== PA1225 Probable NAD(P)H dehydrogenase, Pseudomonas aeruginosa ==

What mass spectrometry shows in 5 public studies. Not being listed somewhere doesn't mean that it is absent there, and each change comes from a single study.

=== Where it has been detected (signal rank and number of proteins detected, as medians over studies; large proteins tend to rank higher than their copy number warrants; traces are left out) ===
- cultured cells (Pseudomonas aeruginosa with Pseudomonas phage phiKZ)  #1200 of 2700 (1 study)
- cultured cells  #2000 of 3800 (3 studies, 1300 to 2300)

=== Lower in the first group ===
- Pseudomonas aeruginosa clinical isolate LESB58 grown in cation-adjusted Mueller-Hinton broth; carbenicillin (4 h) vs untreated 4 h control: 2x (n=4)